# Cytochrome P450 26B1 (Cyp26b1) in Mus musculus

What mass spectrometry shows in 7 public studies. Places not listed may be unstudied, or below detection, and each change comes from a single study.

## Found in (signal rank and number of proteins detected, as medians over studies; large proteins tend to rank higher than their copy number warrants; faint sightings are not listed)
  cortical astrocytes — #2500 of 6500 (1 study)
  glomeruli — #4800 of 9700 (1 study)
  podocytes — #4300 of 7400 (1 study)
  testis — #4400 of 7200 (1 study)
  lung — #5400 of 9700 (1 study)
  gonadal white adipocytes — #4800 of 7600 (1 study)
  kidney glomerulus — #5700 of 8800 (1 study)

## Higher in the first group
  imiquimod with vehicle gel vs vehicle gel only [back skin of adult mice]: 2.7× (n=6)

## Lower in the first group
  cligosiban vs vehicle gel, both with imiquimod [back skin of adult mice]: 2× (n=6)
  anti-IL-17RA antibody vs vehicle gel, both with imiquimod [back skin of adult mice]: 1.7× (n=6)